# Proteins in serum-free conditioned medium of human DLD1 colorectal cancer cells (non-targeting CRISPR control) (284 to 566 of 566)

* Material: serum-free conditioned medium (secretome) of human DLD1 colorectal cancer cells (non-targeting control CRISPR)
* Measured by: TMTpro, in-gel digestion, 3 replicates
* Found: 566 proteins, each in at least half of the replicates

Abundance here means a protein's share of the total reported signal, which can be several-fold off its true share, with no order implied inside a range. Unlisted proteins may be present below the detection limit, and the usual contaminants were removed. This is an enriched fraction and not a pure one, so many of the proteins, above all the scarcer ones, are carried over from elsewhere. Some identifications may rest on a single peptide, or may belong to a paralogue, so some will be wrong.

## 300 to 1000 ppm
* ACTA1 Actin, alpha skeletal muscle	usual location: cytoplasm and cytoskeleton
* ACTR2 Actin-related protein 2	usual location: cytoplasm and cytoskeleton
* ADGRG6 Adhesion G-protein coupled receptor G6	usual location: cell membrane
* ADSS2 Adenylosuccinate synthetase isozyme 2	usual location: cytoplasm and mitochondrion
* AIFM1 Apoptosis-inducing factor 1, mitochondrial	usual location: mitochondrion and cytoplasm
* ALDOC Fructose-bisphosphate aldolase C
* ANK2 Ankyrin-2	usual location: cytoplasm and cytoskeleton
* APEX1 DNA repair nuclease/redox regulator APEX1	usual location: nucleus and nucleolus
* API5 Apoptosis inhibitor 5	usual location: nucleus and cytoplasm
* ARPC2 Actin-related protein 2/3 complex subunit 2	usual location: cytoplasm and cytoskeleton
* ASS1 Argininosuccinate synthase	usual location: cytoplasm and cytosol
* ATIC Bifunctional purine biosynthesis protein ATIC	usual location: cytoplasm and cytosol
* ATP1B3 Sodium/potassium-transporting ATPase subunit beta-3	usual location: apical cell membrane and basolateral cell membrane
* BROX BRO1 domain-containing protein BROX	usual location: nucleus
* BUB3 Mitotic checkpoint protein BUB3	usual location: nucleus and chromosome
* CACYBP Calcyclin-binding protein	usual location: nucleus and cytoplasm
* CBR3 Carbonyl reductase [NADPH] 3	usual location: cytoplasm
* CBX3 Chromobox protein homolog 3	usual location: nucleus
* CDC37 Hsp90 co-chaperone Cdc37	usual location: cytoplasm
* CDC42 Cell division control protein 42 homolog	usual location: cell membrane and cytoplasm
* CFAP100 Cilia- and flagella-associated protein 100	usual location: cytoplasm and cytoskeleton
* CPE Carboxypeptidase E	usual location: cytoplasmic vesicle and secretory vesicle
* CTSH Pro-cathepsin H	usual location: lysosome
* CTSL Procathepsin L	usual location: lysosome and apical cell membrane
* CUL3 Cullin-3	usual location: nucleus and Golgi
* CYRIB CYFIP-related Rac1 interactor B	usual location: membrane and mitochondrion
* DYNC1H1 Cytoplasmic dynein 1 heavy chain 1	usual location: cytoplasm and cytoskeleton
* ECHDC1 Ethylmalonyl-CoA decarboxylase	usual location: cytoplasm and cytosol
* EIF2S1 Eukaryotic translation initiation factor 2 subunit 1	usual location: cytoplasm and stress granule
* EIF3CL Eukaryotic translation initiation factor 3 subunit C-like protein	usual location: cytoplasm
* EIF6 Eukaryotic translation initiation factor 6	usual location: cytoplasm and nucleus
* EPB41L2 Band 4.1-like protein 2	usual location: cytoplasm and cytoskeleton
* EXT2 Exostosin-2	usual location: Golgi and endoplasmic reticulum
* FAM3C Protein FAM3C	usual location: secreted and cytoplasmic vesicle
* FKBP3 Peptidyl-prolyl cis-trans isomerase FKBP3	usual location: nucleus
* FUS RNA-binding protein FUS	usual location: nucleus
* GAL3ST2 Galactose-3-O-sulfotransferase 2	usual location: Golgi
* GARS1 Glycine--tRNA ligase	usual location: cytoplasm and cell projection
* GDF15 Growth/differentiation factor 15	usual location: secreted
* GDI2 Rab GDP dissociation inhibitor beta	usual location: cytoplasm and membrane
* GFPT1 Glutamine--fructose-6-phosphate aminotransferase [isomerizing] 1
* GGCX Vitamin K-dependent gamma-carboxylase	usual location: endoplasmic reticulum
* GRB2 Growth factor receptor-bound protein 2	usual location: nucleus and cytoplasm
* GSS Glutathione synthetase
* HAT1 Histone acetyltransferase type B catalytic subunit	usual location: nucleus and mitochondrion
* HNRNPD Heterogeneous nuclear ribonucleoprotein D0	usual location: nucleus and cytoplasm
* HNRNPR Heterogeneous nuclear ribonucleoprotein R	usual location: nucleus and microsome
* HSPH1 Heat shock protein 105 kDa	usual location: cytoplasm
* ICAM1 Intercellular adhesion molecule 1	usual location: membrane
* IDE Insulin-degrading enzyme	usual location: cytoplasm and cytosol
* IGFBP2 Insulin-like growth factor-binding protein 2	usual location: secreted
* IGFBP6 Insulin-like growth factor-binding protein 6	usual location: secreted
* IPO7 Importin-7	usual location: cytoplasm and nucleus
* IQGAP1 Ras GTPase-activating-like protein IQGAP1	usual location: cell membrane and nucleus
* ITGB4 Integrin beta-4	usual location: cell membrane and cell junction
* KARS1 Lysine--tRNA ligase	usual location: cytoplasm and cytosol
* KIF5B Kinesin-1 heavy chain	usual location: cytoplasm and cytoskeleton
* LAMA3 Laminin subunit alpha-3	usual location: secreted and extracellular space
* LAMB2 Laminin subunit beta-2	usual location: secreted and extracellular space
* LAMB3 Laminin subunit beta-3	usual location: secreted and extracellular space
* LFNG Beta-1,3-N-acetylglucosaminyltransferase lunatic fringe	usual location: Golgi
* LTA4H Leukotriene A-4 hydrolase	usual location: cytoplasm
* LUC7L Putative RNA-binding protein Luc7-like 1
* MAGOH Protein mago nashi homolog	usual location: nucleus and cytoplasm
* MED17 Mediator of RNA polymerase II transcription subunit 17	usual location: nucleus
* MGAT5 Alpha-1,6-mannosylglycoprotein 6-beta-N-acetylglucosaminyltransferase A	usual location: Golgi and secreted
* MVB12A Multivesicular body subunit 12A	usual location: cytoplasm and nucleus
* MVP Major vault protein	usual location: cytoplasm and nucleus
* NARS1 Asparagine--tRNA ligase, cytoplasmic	usual location: cytoplasm
* NPEPPS Puromycin-sensitive aminopeptidase	usual location: cytoplasm and cytosol
* NRP1 Neuropilin-1	usual location: secreted and mitochondrion
* NSFL1C NSFL1 cofactor p47	usual location: nucleus and Golgi
* NT5E 5'-nucleotidase	usual location: cell membrane
* OSBP Oxysterol-binding protein 1	usual location: cytoplasm and cytosol
* PITPNB Phosphatidylinositol transfer protein beta isoform	usual location: Golgi and endoplasmic reticulum
* PLOD1 Procollagen-lysine,2-oxoglutarate 5-dioxygenase 1	usual location: rough endoplasmic reticulum membrane
* PLOD3 Multifunctional procollagen lysine hydroxylase and glycosyltransferase LH3	usual location: rough endoplasmic reticulum and endoplasmic reticulum
* PLP2 Proteolipid protein 2	usual location: membrane
* PLXNA2 Plexin-A2	usual location: cell membrane
* PLXNB2 Plexin-B2	usual location: cell membrane
* PPP2R1A Serine/threonine-protein phosphatase 2A 65 kDa regulatory subunit A alpha isoform	usual location: cytoplasm and nucleus
* PPT1 Palmitoyl-protein thioesterase 1	usual location: lysosome and secreted
* PRDX5 Peroxiredoxin-5, mitochondrial	usual location: mitochondrion and cytoplasm
* PRDX6 Peroxiredoxin-6	usual location: cytoplasm and lysosome
* PRMT1 Protein arginine N-methyltransferase 1	usual location: nucleus and nucleoplasm
* PSAP Prosaposin	usual location: lysosome and secreted
* PSMA1 Proteasome subunit alpha type-1	usual location: cytoplasm and nucleus
* PSMA4 Proteasome subunit alpha type-4	usual location: cytoplasm and nucleus
* PSMA5 Proteasome subunit alpha type-5	usual location: cytoplasm and nucleus
* PSMB1 Proteasome subunit beta type-1	usual location: cytoplasm and nucleus
* PSMB4 Proteasome subunit beta type-4	usual location: cytoplasm and nucleus
* PSMC5 26S proteasome regulatory subunit 8	usual location: cytoplasm and nucleus
* PSME1 Proteasome activator complex subunit 1
* PSME2 Proteasome activator complex subunit 2
* PTBP1 Polypyrimidine tract-binding protein 1	usual location: nucleus
* PTK7 Inactive tyrosine-protein kinase 7	usual location: membrane and cell junction
* PTPRU Receptor-type tyrosine-protein phosphatase U	usual location: cell junction and cell membrane
* RAB10 Ras-related protein Rab-10	usual location: cytoplasmic vesicle membrane and Golgi
* RAB7A Ras-related protein Rab-7a	usual location: cytoplasmic vesicle and phagosome membrane
* RAN GTP-binding nuclear protein Ran	usual location: nucleus and cytoplasm
* RANBP1 Ran-specific GTPase-activating protein
* RARS1 Arginine--tRNA ligase, cytoplasmic	usual location: cytoplasm and cytosol
* RBBP7 Histone-binding protein RBBP7	usual location: nucleus
* RBMX RNA-binding motif protein, X chromosome	usual location: nucleus
* RPL12 Large ribosomal subunit protein uL11	usual location: cytoplasm
* RPL27 Large ribosomal subunit protein eL27	usual location: cytoplasm and cytosol
* RPLP2 Large ribosomal subunit protein P2
* RPS20 Small ribosomal subunit protein uS10	usual location: cytoplasm
* RPS3A Small ribosomal subunit protein eS1	usual location: cytoplasm and nucleus
* RPS8 Small ribosomal subunit protein eS8	usual location: cytoplasm and membrane
* RRBP1 Ribosome-binding protein 1	usual location: endoplasmic reticulum
* RRM1 Ribonucleoside-diphosphate reductase large subunit	usual location: cytoplasm
* S100A10 Protein S100-A10
* SDC1 Syndecan-1	usual location: membrane and secreted
* SEMA3A Semaphorin-3A	usual location: secreted
* SEMA3B Semaphorin-3B	usual location: secreted and endoplasmic reticulum
* SEMA3F Semaphorin-3F	usual location: secreted
* SEPTIN9 Septin-9	usual location: cytoplasm and cytoskeleton
* SERBP1 SERPINE1 mRNA-binding protein 1	usual location: cytoplasm and nucleus
* SF3A3 Splicing factor 3A subunit 3	usual location: nucleus
* SF3B3 Splicing factor 3B subunit 3	usual location: nucleus
* SHMT1 Serine hydroxymethyltransferase, cytosolic	usual location: cytoplasm
* SKP1 S-phase kinase-associated protein 1
* SLC1A5 Neutral amino acid transporter B(0)	usual location: cell membrane and melanosome
* SLC2A1 Solute carrier family 2, facilitated glucose transporter member 1	usual location: cell membrane and melanosome
* SRC Proto-oncogene tyrosine-protein kinase Src	usual location: cell membrane and mitochondrion
* STRAP Serine-threonine kinase receptor-associated protein	usual location: cytoplasm and nucleus
* TBCA Tubulin-specific chaperone A	usual location: cytoplasm and cytoskeleton
* THOP1 Thimet oligopeptidase	usual location: cytoplasm
* TOLLIP Toll-interacting protein	usual location: cytoplasm and endosome
* TPM3 Tropomyosin alpha-3 chain	usual location: cytoplasm and cytoskeleton
* TSG101 Tumor susceptibility gene 101 protein	usual location: cytoplasm and early endosome membrane
* TWF1 Twinfilin-1	usual location: cytoplasm and cytoskeleton
* TXN Thioredoxin	usual location: nucleus and cytoplasm
* UBE2NL Putative ubiquitin-conjugating enzyme E2 N-like
* UBE2V1 Ubiquitin-conjugating enzyme E2 variant 1	usual location: nucleus
* USP14 Ubiquitin carboxyl-terminal hydrolase 14	usual location: cytoplasm and cell membrane
* VWA2 von Willebrand factor A domain-containing protein 2	usual location: secreted
* WARS1 Tryptophan--tRNA ligase, cytoplasmic	usual location: cytoplasm
* WDR1 WD repeat-containing protein 1	usual location: cytoplasm and cytoskeleton
* XPNPEP1 Xaa-Pro aminopeptidase 1	usual location: cytoplasm and cytosol
* YARS1 Tyrosine--tRNA ligase, cytoplasmic	usual location: cytoplasm and nucleus

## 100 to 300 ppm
* ADAM15 Disintegrin and metalloproteinase domain-containing protein 15	usual location: endomembrane system and cell junction
* ANXA11 Annexin A11	usual location: cytoplasm and melanosome
* AP2B1 AP-2 complex subunit beta	usual location: cell membrane and membrane
* ARPC3 Actin-related protein 2/3 complex subunit 3	usual location: cytoplasm and cytoskeleton
* ARRDC1 Arrestin domain-containing protein 1	usual location: cell membrane
* ASPH Aspartyl/asparaginyl beta-hydroxylase	usual location: endoplasmic reticulum and sarcoplasmic reticulum membrane
* ATP5F1B ATP synthase F(1) complex subunit beta, mitochondrial	usual location: mitochondrion
* ATP6AP1 V-type proton ATPase subunit S1	usual location: endoplasmic reticulum and cytoplasmic vesicle
* ATP6V1E1 V-type proton ATPase subunit E 1	usual location: apical cell membrane and cytoplasmic vesicle
* BLVRA Biliverdin reductase A	usual location: cytoplasm and cytosol
* BOLA2 BolA-like protein 2	usual location: cytoplasm and nucleus
* BPNT1 3'(2'),5'-bisphosphate nucleotidase 1
* C1QBP Complement component 1 Q subcomponent-binding protein, mitochondrial	usual location: mitochondrion and nucleus
* CAPRIN1 Caprin-1	usual location: cytoplasm and cytoplasmic ribonucleoprotein granule
* CAPZA1 F-actin-capping protein subunit alpha-1	usual location: cytoplasm and cytoskeleton
* CHST14 Carbohydrate sulfotransferase 14	usual location: Golgi
* CLDND1 Claudin domain-containing protein 1	usual location: cell junction and tight junction
* COPB2 Coatomer subunit beta'	usual location: cytoplasm and cytosol
* COPS2 COP9 signalosome complex subunit 2	usual location: cytoplasm and nucleus
* CRKL Crk-like protein
* CRYZ Quinone oxidoreductase	usual location: cytoplasm
* CSE1L Exportin-2	usual location: cytoplasm and nucleus
* DDB1 DNA damage-binding protein 1	usual location: cytoplasm and nucleus
* DDX17 Probable ATP-dependent RNA helicase DDX17	usual location: nucleus and nucleolus
* DHX15 ATP-dependent RNA helicase DHX15	usual location: nucleus and nucleolus
* DHX9 ATP-dependent RNA helicase A	usual location: nucleus and nucleoplasm
* DSC2 Desmocollin-2	usual location: cell membrane and cell junction
* DUT Deoxyuridine 5'-triphosphate nucleotidohydrolase, mitochondrial	usual location: nucleus and mitochondrion
* EFTUD2 116 kDa U5 small nuclear ribonucleoprotein component	usual location: nucleus
* EHBP1 EH domain-binding protein 1	usual location: cytoplasm and membrane
* ENDOD1 Endonuclease domain-containing 1 protein	usual location: secreted
* EWSR1 RNA-binding protein EWS	usual location: nucleus and cytoplasm
* EXT1 Exostosin-1	usual location: Golgi and endoplasmic reticulum
* FARSA Phenylalanine--tRNA ligase alpha subunit	usual location: cytoplasm
* FUCA2 Plasma alpha-L-fucosidase	usual location: secreted
* FUT6 4-galactosyl-N-acetylglucosaminide 3-alpha-L-fucosyltransferase FUT6	usual location: Golgi and secreted
* GALNT2 Polypeptide N-acetylgalactosaminyltransferase 2	usual location: Golgi and secreted
* GALNT6 Polypeptide N-acetylgalactosaminyltransferase 6	usual location: Golgi
* GALNT7 N-acetylgalactosaminyltransferase 7	usual location: Golgi
* H2AC20 Histone H2A type 2-C	usual location: nucleus and chromosome
* H2BC18 Histone H2B type 2-F	usual location: nucleus and chromosome
* H3-3A Histone H3.3	usual location: nucleus and chromosome
* HDGF Hepatoma-derived growth factor	usual location: nucleus and cytoplasm
* HNRNPC Heterogeneous nuclear ribonucleoproteins C1/C2	usual location: nucleus
* HNRNPF Heterogeneous nuclear ribonucleoprotein F	usual location: nucleus and nucleoplasm
* HNRNPH3 Heterogeneous nuclear ribonucleoprotein H3	usual location: nucleus
* IFT25 Intraflagellar transport protein 25 homolog	usual location: cell projection and cilium
* IST1 IST1 homolog	usual location: cytoplasmic vesicle and cytoplasm
* KPNA2 Importin subunit alpha-1	usual location: cytoplasm and nucleus
* KPNB1 Importin subunit beta-1	usual location: cytoplasm and nucleus
* LCN2 Neutrophil gelatinase-associated lipocalin	usual location: secreted and cytoplasmic granule lumen
* LGMN Legumain	usual location: lysosome
* LMNB1 Lamin-B1	usual location: nucleus
* LSM8 U6 snRNA-associated Sm-like protein LSm8	usual location: nucleus
* MAN2A1 Alpha-mannosidase 2	usual location: Golgi
* MAPK1 Mitogen-activated protein kinase 1	usual location: cytoplasm and cytoskeleton
* MDH2 Malate dehydrogenase, mitochondrial	usual location: mitochondrion
* METRNL Meteorin-like protein	usual location: secreted
* MMP15 Matrix metalloproteinase-15	usual location: membrane
* MTAP S-methyl-5'-thioadenosine phosphorylase	usual location: cytoplasm and nucleus
* NAGLU Alpha-N-acetylglucosaminidase	usual location: lysosome
* NQO1 NAD(P)H dehydrogenase [quinone] 1	usual location: cytoplasm and cytosol
* OAF Out at first protein homolog
* PABPC1 Polyadenylate-binding protein 1	usual location: cytoplasm and stress granule
* PAM Peptidyl-glycine alpha-amidating monooxygenase	usual location: cytoplasmic vesicle and secretory vesicle membrane
* PARK7 Parkinson disease protein 7	usual location: cell membrane and cytoplasm
* PCBP1 Poly(rC)-binding protein 1	usual location: nucleus and cytoplasm
* PCNA Proliferating cell nuclear antigen	usual location: nucleus
* PDXK Pyridoxal kinase	usual location: cytoplasm and cytosol
* PELI2 E3 ubiquitin-protein ligase pellino homolog 2
* PFAS Phosphoribosylformylglycinamidine synthase	usual location: cytoplasm
* PGP Glycerol-3-phosphate phosphatase
* PLS3 Plastin-3	usual location: cytoplasm
* PPM1G Protein phosphatase 1G	usual location: cytoplasm and membrane
* PRPF19 Pre-mRNA-processing factor 19	usual location: nucleus and nucleoplasm
* PRSS8 Prostasin	usual location: cell membrane and secreted
* PSMA2 Proteasome subunit alpha type-2	usual location: cytoplasm and nucleus
* PSMB3 Proteasome subunit beta type-3	usual location: cytoplasm and nucleus
* PSMB7 Proteasome subunit beta type-7	usual location: cytoplasm and nucleus
* PSMC1 26S proteasome regulatory subunit 4	usual location: cytoplasm and nucleus
* PSMD3 26S proteasome non-ATPase regulatory subunit 3
* PUF60 Poly(U)-binding-splicing factor PUF60	usual location: nucleus
* PVR Poliovirus receptor	usual location: cell membrane and secreted
* QSOX2 Sulfhydryl oxidase 2	usual location: membrane and secreted
* RAB35 Ras-related protein Rab-35	usual location: cell membrane and membrane
* RAB5A Ras-related protein Rab-5A	usual location: cell membrane and early endosome membrane
* RAD23B UV excision repair protein RAD23 homolog B	usual location: nucleus and cytoplasm
* RALA Ras-related protein Ral-A	usual location: cell membrane and cleavage furrow
* RAP1B Ras-related protein Rap-1b	usual location: cell membrane and cytoplasm
* RAP1GDS1 Rap1 GTPase-GDP dissociation stimulator 1	usual location: cytoplasm and cytosol
* RHOC Rho-related GTP-binding protein RhoC	usual location: cell membrane and cleavage furrow
* RO60 RNA-binding protein RO60	usual location: cytoplasm
* RPA1 Replication protein A 70 kDa DNA-binding subunit	usual location: nucleus and pml body
* RPL7 Large ribosomal subunit protein uL30	usual location: cytoplasm
* RPL9 Large ribosomal subunit protein uL6	usual location: cytoplasm
* RPS26 Small ribosomal subunit protein eS26	usual location: cytoplasm and cytosol
* RPS3 Small ribosomal subunit protein uS3	usual location: cytoplasm and nucleus
* RPS4Y2 Small ribosomal subunit protein eS4, Y isoform 2
* RPS7 Small ribosomal subunit protein eS7	usual location: cytoplasm and cytoskeleton
* RPSA Small ribosomal subunit protein uS2	usual location: cell membrane and cytoplasm
* RUVBL2 RuvB-like 2	usual location: nucleus and nucleoplasm
* SCRIB Protein scribble homolog	usual location: cell membrane and cell junction
* SEC23B Protein transport protein Sec23B	usual location: cytoplasmic vesicle and copii-coated vesicle membrane
* SERINC5 Serine incorporator 5	usual location: cell membrane and cytoplasm
* SERPINH1 Serpin H1	usual location: endoplasmic reticulum
* SF3B4 Splicing factor 3B subunit 4	usual location: nucleus
* SFPQ Splicing factor, proline- and glutamine-rich	usual location: nucleus and cytoplasm
* SIL1 Nucleotide exchange factor SIL1	usual location: endoplasmic reticulum
* SLC38A10 Solute carrier family 38 member 10	usual location: membrane
* SLC39A10 Zinc transporter ZIP10	usual location: cell membrane and apical cell membrane
* SND1 Staphylococcal nuclease domain-containing protein 1	usual location: cytoplasm and nucleus
* STXBP2 Syntaxin-binding protein 2
* TACSTD2 Tumor-associated calcium signal transducer 2	usual location: membrane
* TGFBR3 Transforming growth factor beta receptor type 3	usual location: cell membrane and secreted
* TMPO Lamina-associated polypeptide 2, isoforms beta/gamma	usual location: nucleus and cytoplasm
* TPM4 Tropomyosin alpha-4 chain	usual location: cytoplasm and cytoskeleton
* TPP2 Tripeptidyl-peptidase 2	usual location: cytoplasm and nucleus
* TRIM23 E3 ubiquitin-protein ligase TRIM23	usual location: cytoplasm and endomembrane system
* UCHL3 Ubiquitin carboxyl-terminal hydrolase isozyme L3	usual location: cytoplasm
* UGP2 UTP--glucose-1-phosphate uridylyltransferase	usual location: cytoplasm
* VAPA Vesicle-associated membrane protein-associated protein A	usual location: endoplasmic reticulum and cell membrane
* VGF Neurosecretory protein VGF	usual location: secreted and cytoplasmic vesicle
* VPS29 Vacuolar protein sorting-associated protein 29	usual location: cytoplasm and membrane
* VPS35 Vacuolar protein sorting-associated protein 35	usual location: cytoplasm and membrane
* VWA1 von Willebrand factor A domain-containing protein 1	usual location: secreted and extracellular space
* YES1 Tyrosine-protein kinase Yes	usual location: cell membrane and cytoplasm

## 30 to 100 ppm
* ALDH9A1 4-trimethylaminobutyraldehyde dehydrogenase	usual location: cytoplasm and cytosol
* ASNS Asparagine synthetase [glutamine-hydrolyzing]
* CA2 Carbonic anhydrase 2	usual location: cytoplasm and cell membrane
* CAPN1 Calpain-1 catalytic subunit	usual location: cytoplasm and cell membrane
* EPRS1 Bifunctional glutamate/proline--tRNA ligase	usual location: cytoplasm and cytosol
* ESD S-formylglutathione hydrolase	usual location: cytoplasm and cytoplasmic vesicle
* FSCN1 Fascin	usual location: cytoplasm and cytosol
* FURIN Furin	usual location: Golgi and cell membrane
* GAA Lysosomal alpha-glucosidase	usual location: lysosome
* GBE1 1,4-alpha-glucan-branching enzyme
* MIF Macrophage migration inhibitory factor	usual location: secreted and cytoplasm
* NEO1 Neogenin	usual location: cell membrane
* UBE2L3 Ubiquitin-conjugating enzyme E2 L3	usual location: nucleus and cytoplasm
* XYLT2 Xylosyltransferase 2	usual location: Golgi and secreted

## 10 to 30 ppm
* NOTUM Palmitoleoyl-protein carboxylesterase NOTUM	usual location: secreted